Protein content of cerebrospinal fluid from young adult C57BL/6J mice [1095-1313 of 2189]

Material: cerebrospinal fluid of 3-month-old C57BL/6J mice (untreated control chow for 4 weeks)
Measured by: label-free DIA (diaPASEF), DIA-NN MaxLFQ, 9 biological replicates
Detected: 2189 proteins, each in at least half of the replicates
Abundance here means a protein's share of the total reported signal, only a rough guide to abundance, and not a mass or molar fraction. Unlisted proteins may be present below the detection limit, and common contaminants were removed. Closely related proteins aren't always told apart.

Golm1 Golgi membrane protein 1 [53 ppm]
Efna5 Ephrin-A5 [53 ppm]
Ctse Cathepsin E [53 ppm]
Elfn2 Protein phosphatase 1 regulatory subunit 29 [53 ppm]
Kremen1 Kremen protein 1 [53 ppm, detected in 7 of 9]
Esm1 Endothelial cell-specific molecule 1 [53 ppm]
Stip1 Stress-induced-phosphoprotein 1 [52 ppm]
Ddah1 N(G),N(G)-dimethylarginine dimethylaminohydrolase 1 [52 ppm]
Hnrnpc Heterogeneous nuclear ribonucleoproteins C1/C2 [52 ppm]
Pfkm ATP-dependent 6-phosphofructokinase, muscle type [52 ppm]
Ptprm Receptor-type tyrosine-protein phosphatase mu [52 ppm]
Svep1 Sushi, von Willebrand factor type A, EGF and pentraxin domain-containing protein 1 [52 ppm]
P01680 Ig kappa chain V-IV region S107B [52 ppm]
Hyou1 Hypoxia up-regulated protein 1 [52 ppm]
Ensa Alpha-endosulfine [52 ppm, detected in 8 of 9]
Psat1 Phosphoserine aminotransferase [52 ppm]
Mia3 Transport and Golgi organization protein 1 homolog [52 ppm]
Cntnap5a Contactin-associated protein like 5-1 [52 ppm]
Ext2 Exostosin-2 [51 ppm]
Ces2e Pyrethroid hydrolase Ces2e [51 ppm]
Ccdc157 Coiled-coil domain-containing protein 157 [51 ppm, detected in 5 of 9]
Sqstm1 Sequestosome-1 [51 ppm, detected in 8 of 9]
Igkv14-126 Immunoglobulin kappa variable 14-126 [51 ppm]
Cend1 Cell cycle exit and neuronal differentiation protein 1 [51 ppm]
Ppp1r1a Protein phosphatase 1 regulatory subunit 1A [51 ppm]
Prep Prolyl endopeptidase [51 ppm]
Epha10 Ephrin type-A receptor 10 [51 ppm]
Rps12 Small ribosomal subunit protein eS12 [51 ppm]
Endod1 Endonuclease domain-containing 1 protein [51 ppm]
Cryl1 Lambda-crystallin homolog [51 ppm]
Gcnt1 Beta-1,3-galactosyl-O-glycosyl-glycoprotein beta-1,6-N-acetylglucosaminyltransferase [51 ppm]
Fah Fumarylacetoacetase [51 ppm]
Hepacam Hepatic and glial cell adhesion molecule [50 ppm]
Tnr Tenascin-R [50 ppm]
Rps14 Small ribosomal subunit protein uS11 [50 ppm]
Atic Bifunctional purine biosynthesis protein ATIC [50 ppm]
Mertk Tyrosine-protein kinase Mer [50 ppm]
Procr Endothelial protein C receptor [50 ppm]
Igkv1-135 Immunoglobulin kappa variable 1-135 [50 ppm]
Dlk2 Protein delta homolog 2 [50 ppm]
Rps10 Small ribosomal subunit protein eS10 [50 ppm]
Bpnt1 3'(2'),5'-bisphosphate nucleotidase 1 [50 ppm]
Atp5f1a ATP synthase F(1) complex subunit alpha, mitochondrial [50 ppm]
Arsg Arylsulfatase G [50 ppm]
Gnpda1 Glucosamine-6-phosphate deaminase 1 [50 ppm]
Rab2a Ras-related protein Rab-2A [50 ppm]
Arf5 ADP-ribosylation factor 5 [50 ppm]
Gdf11 Growth/differentiation factor 11 [50 ppm]
Cdh6 Cadherin-6 [50 ppm]
Sema3a Semaphorin-3A [50 ppm]
Flrt1 Leucine-rich repeat transmembrane protein FLRT1 [50 ppm]
Grb2 Growth factor receptor-bound protein 2 [50 ppm]
Nrp1 Neuropilin-1 [49 ppm]
Fstl5 Follistatin-related protein 5 [49 ppm]
Psmb6 Proteasome subunit beta type-6 [49 ppm]
Pgrmc1 Membrane-associated progesterone receptor component 1 [49 ppm]
Lamb1 Laminin subunit beta-1 [49 ppm]
Psme1 Proteasome activator complex subunit 1 [49 ppm]
Adk Adenosine kinase [49 ppm]
Hnrnph1 Heterogeneous nuclear ribonucleoprotein H [49 ppm]
Lasp1 LIM and SH3 domain protein 1 [49 ppm]
Igha Immunoglobulin heavy constant alpha [49 ppm]
Scrn1 Secernin-1 [49 ppm]
5430402E10Rik RIKEN cDNA 5430402E10 gene [49 ppm]
Efna1 Ephrin-A1 [49 ppm]
Mdga2 MAM domain-containing glycosylphosphatidylinositol anchor protein 2 [49 ppm]
Nqo2 Ribosyldihydronicotinamide dehydrogenase [quinone] [49 ppm]
Sncg Gamma-synuclein [49 ppm]
Plxnb1 Plexin-B1 [48 ppm]
Eef1b Elongation factor 1-beta [48 ppm]
Col4a2 Collagen alpha-2(IV) chain [48 ppm]
Ndst1 Bifunctional heparan sulfate N-deacetylase/N-sulfotransferase 1 [48 ppm]
Pcdhga11 Protocadherin gamma A11 [48 ppm]
Tgm2 Protein-glutamine gamma-glutamyltransferase 2 [48 ppm]
Efnb1 Ephrin-B1 [48 ppm]
Akr7a2 Aflatoxin B1 aldehyde reductase member 2 [48 ppm, detected in 8 of 9]
Dhdh Trans-1,2-dihydrobenzene-1,2-diol dehydrogenase [48 ppm]
Ddt D-dopachrome decarboxylase [48 ppm]
Lrp11 Low-density lipoprotein receptor-related protein 11 [48 ppm]
Scn1b Sodium channel regulatory subunit beta-1 [48 ppm]
Reck Reversion-inducing cysteine-rich protein with Kazal motifs [47 ppm]
Hnrnpa3 Heterogeneous nuclear ribonucleoprotein A3 [47 ppm]
Frzb Secreted frizzled-related protein 3 [47 ppm, detected in 6 of 9]
Col12a1 Collagen alpha-1(XII) chain [47 ppm]
Rpl13 Large ribosomal subunit protein eL13 [47 ppm]
Dnm1 Dynamin-1 [47 ppm]
Bcam Basal cell adhesion molecule [47 ppm]
Slc38a10 Solute carrier family 38 member 10 [47 ppm]
Psma1 Proteasome subunit alpha type-1 [47 ppm]
Ghr Growth hormone receptor [47 ppm]
Hs6st3 Heparan-sulfate 6-O-sulfotransferase 3 [46 ppm]
Cbx3 Chromobox protein homolog 3 [46 ppm]
Unc5b Netrin receptor UNC5B [46 ppm]
Rab5c Ras-related protein Rab-5C [46 ppm]
Vcan Versican core protein [46 ppm]
Sema3f Semaphorin-3F [46 ppm]
Erap1 Endoplasmic reticulum aminopeptidase 1 [46 ppm]
Got2 Aspartate aminotransferase, mitochondrial [46 ppm]
Slitrk3 SLIT and NTRK-like protein 3 [46 ppm]
Otor Otoraplin [46 ppm]
Ly6c1 Lymphocyte antigen 6C1 [46 ppm]
Fat2 Protocadherin Fat 2 [45 ppm]
Ctsf Cathepsin F [45 ppm]
Enpp6 Glycerophosphocholine cholinephosphodiesterase ENPP6 [45 ppm]
Pfdn2 Prefoldin subunit 2 [45 ppm]
Ighv8-13 Immunoglobulin heavy variable 8-13 [45 ppm, detected in 7 of 9]
Rpl10a Large ribosomal subunit protein uL1 [45 ppm]
Col6a2 Collagen alpha-2(VI) chain [45 ppm]
Nts Neurotensin/neuromedin N [45 ppm]
Atp5f1b ATP synthase F(1) complex catalytic subunit beta, mitochondrial [45 ppm]
Rps4x Small ribosomal subunit protein eS4 [45 ppm]
Tpd52l2 Tumor protein D54 [45 ppm]
Glb1 Beta-galactosidase [45 ppm]
Mlec Malectin [45 ppm]
Unc5c Netrin receptor UNC5C [44 ppm]
Rpl35 Large ribosomal subunit protein uL29 [44 ppm]
Asl Argininosuccinate lyase [44 ppm]
Canx Calnexin [44 ppm]
Ighv7-3 Immunoglobulin heavy variable 7-3 [44 ppm]
Gsr Glutathione reductase, mitochondrial [44 ppm]
Ckmt2 Creatine kinase S-type, mitochondrial [44 ppm]
Prelp Prolargin [44 ppm]
Maneal Glycoprotein endo-alpha-1,2-mannosidase-like protein [44 ppm]
Aldh1l1 Cytosolic 10-formyltetrahydrofolate dehydrogenase [44 ppm]
Boc Brother of CDO [44 ppm]
Gnao1 Guanine nucleotide-binding protein G(o) subunit alpha [44 ppm, detected in 8 of 9]
Ptpa Serine/threonine-protein phosphatase 2A activator [44 ppm]
Rpl12 Large ribosomal subunit protein uL11 [44 ppm]
Rundc3a RUN domain-containing protein 3A [44 ppm, detected in 5 of 9]
S100a1 Protein S100-A1 [44 ppm]
Gnpda2 Glucosamine-6-phosphate deaminase 2 [44 ppm]
Rpl14 Large ribosomal subunit protein eL14 [44 ppm]
Fzd2 Frizzled-2 [44 ppm, detected in 8 of 9]
Cd93 Complement component C1q receptor [44 ppm]
Cdh7 Cadherin-7 [44 ppm]
Camk2d Calcium/calmodulin-dependent protein kinase type II subunit delta [44 ppm]
Gpx1 Glutathione peroxidase 1 [43 ppm]
Lcn2 Neutrophil gelatinase-associated lipocalin [43 ppm]
Rab4a Ras-related protein Rab-4A [43 ppm]
Csrp1 Cysteine and glycine-rich protein 1 [43 ppm]
Scpep1 Retinoid-inducible serine carboxypeptidase [43 ppm]
Aldh2 Aldehyde dehydrogenase, mitochondrial [43 ppm, detected in 8 of 9]
Psma3 Proteasome subunit alpha type-3 [43 ppm]
Cela1 Chymotrypsin-like elastase family member 1 [43 ppm]
Aldh9a1 4-trimethylaminobutyraldehyde dehydrogenase [43 ppm]
Ca10 Carbonic anhydrase-related protein 10 [43 ppm]
Gpc4 Glypican-4 [43 ppm]
Ppp2cb Serine/threonine-protein phosphatase 2A catalytic subunit beta isoform [43 ppm]
Sned1 Sushi, nidogen and EGF-like domain-containing protein 1 [43 ppm]
Rbbp9 Serine hydrolase RBBP9 [43 ppm, detected in 8 of 9]
Abca2 ATP-binding cassette sub-family A member 2 [43 ppm]
Eif4a1 Eukaryotic initiation factor 4A-I [43 ppm]
Rpsa Small ribosomal subunit protein uS2 [43 ppm]
Hnrnpf Heterogeneous nuclear ribonucleoprotein F [43 ppm]
Pdia6 Protein disulfide-isomerase A6 [43 ppm]
Camk2g Calcium/calmodulin-dependent protein kinase type II subunit gamma [43 ppm]
Rpl13a Large ribosomal subunit protein uL13 [43 ppm]
Psma7 Proteasome subunit alpha type-7 [43 ppm]
Nrp2 Neuropilin-2 [43 ppm]
Adgre5 Adhesion G protein-coupled receptor E5 [43 ppm]
Naga Alpha-N-acetylgalactosaminidase [42 ppm]
Pfdn6 Prefoldin subunit 6 [42 ppm]
Fasn Fatty acid synthase [42 ppm]
Pitpna Phosphatidylinositol transfer protein alpha isoform [42 ppm]
St13 Hsc70-interacting protein [42 ppm]
Rps18 Small ribosomal subunit protein uS13 [42 ppm]
Rap1a Ras-related protein Rap-1A [42 ppm]
Slc6a1 Sodium- and chloride-dependent GABA transporter 1 [42 ppm]
Ltbp1 Latent-transforming growth factor beta-binding protein 1 [42 ppm]
Wscd1 Sialate:O-sulfotransferase 1 [42 ppm]
Tmem59 Transmembrane protein 59 [42 ppm, detected in 8 of 9]
Lrp8 Low-density lipoprotein receptor-related protein 8 [42 ppm]
Aprt Adenine phosphoribosyltransferase [42 ppm]
Qsox2 Sulfhydryl oxidase 2 [42 ppm]
Rab11b Ras-related protein Rab-11B [42 ppm]
Tmem132c Transmembrane protein 132C [42 ppm]
Ugp2 UTP--glucose-1-phosphate uridylyltransferase [42 ppm]
Ephb2 Ephrin type-B receptor 2 [42 ppm]
Gm5938 Predicted gene 5938 [42 ppm]
Naglu Alpha-N-acetylglucosaminidase [42 ppm]
Sil1 Nucleotide exchange factor SIL1 [42 ppm]
Lepr Leptin receptor [42 ppm]
Arpc4 Actin-related protein 2/3 complex subunit 4 [41 ppm]
Sema3d Semaphorin-3D [41 ppm]
Sv2a Synaptic vesicle glycoprotein 2A [41 ppm, detected in 8 of 9]
Arg1 Arginase-1 [41 ppm]
Tyro3 Tyrosine-protein kinase receptor TYRO3 [41 ppm]
Pgm2 Phosphopentomutase [41 ppm]
Adss1 Adenylosuccinate synthetase isozyme 1 [41 ppm, detected in 8 of 9]
Lrrc4 Leucine-rich repeat-containing protein 4 [41 ppm]
Ddx39b Spliceosome RNA helicase Ddx39b [41 ppm]
Mdk Midkine [41 ppm, detected in 8 of 9]
Naaa N-acylethanolamine-hydrolyzing acid amidase [41 ppm]
Rpl4 Large ribosomal subunit protein uL4 [41 ppm]
Unc5d Netrin receptor UNC5D [41 ppm, detected in 7 of 9]
Timp1 Metalloproteinase inhibitor 1 [40 ppm]
Ighv10-1 Immunoglobulin heavy variable 10-1 [40 ppm, detected in 8 of 9]
Enoph1 Enolase-phosphatase E1 [40 ppm]
Asph Aspartyl/asparaginyl beta-hydroxylase [40 ppm, detected in 6 of 9]
F9 Coagulation factor IX [40 ppm]
Rplp0 Large ribosomal subunit protein uL10 [40 ppm]
Scn3b Sodium channel regulatory subunit beta-3 [40 ppm]
Dnase2 Deoxyribonuclease-2-alpha [40 ppm]
Ubqln2 Ubiquilin-2 [40 ppm]
Vwa1 von Willebrand factor A domain-containing protein 1 [40 ppm]
Nrgn Neurogranin [40 ppm, detected in 8 of 9]
Usp5 Ubiquitin carboxyl-terminal hydrolase 5 [40 ppm]
Plod2 Procollagen-lysine,2-oxoglutarate 5-dioxygenase 2 [40 ppm]
Mien1 Migration and invasion enhancer 1 [40 ppm, detected in 8 of 9]
Ighv5-16 Immunoglobulin heavy variable 5-16 [40 ppm]
Cdv3 Protein CDV3 [40 ppm, detected in 7 of 9]
Kazald1 Kazal-type serine protease inhibitor domain-containing protein 1 [40 ppm]
Plekhb1 Pleckstrin homology domain-containing family B member 1 [40 ppm]
Jchain Immunoglobulin J chain [40 ppm, detected in 5 of 9]
Gla Alpha-galactosidase A [40 ppm]
Mxra8 Matrix remodeling-associated protein 8 [40 ppm]
Jam3 Junctional adhesion molecule C [40 ppm]
Stmn3 Stathmin-3 [40 ppm, detected in 8 of 9]
Prl Prolactin [40 ppm, detected in 8 of 9]